# SAOUHSC_01287 – Glutamine synthetase in Staphylococcus aureus

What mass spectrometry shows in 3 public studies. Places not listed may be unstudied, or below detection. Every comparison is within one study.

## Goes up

- monensin-resistant mutant 2 vs susceptible parent strain — Staphylococcus aureus USA300 JE2 strains grown in Mueller-Hinton broth — 1.7× (n=2)
- monensin-resistant mutant 3 vs susceptible parent strain — Staphylococcus aureus USA300 JE2 strains grown in Mueller-Hinton broth — 1.5× (n=2)
- monensin-resistant mutant 4 vs susceptible parent strain — Staphylococcus aureus USA300 JE2 strains grown in Mueller-Hinton broth — 1.7× (n=2)

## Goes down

- 3.13 µM I16 vs DMSO, exponential phase — Staphylococcus aureus NCTC 8325 cultures in exponential growth phase — 1.7× (n=3)
- 3.13 µM I16 vs DMSO, stationary phase — Staphylococcus aureus NCTC 8325 cultures in stationary growth phase — 1.8× (n=3)

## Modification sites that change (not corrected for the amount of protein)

- S392 phosphorylation (Q2FYY6): acidic pH 5.5 vs pH 7.4, wild type — Staphylococcus aureus NCTC 8325 cells — 7.1× higher (n=4)
- T396 phosphorylation (Q2FYY6): acidic pH 5.5 vs pH 7.4, wild type — Staphylococcus aureus NCTC 8325 cells — 5.4× higher (n=4)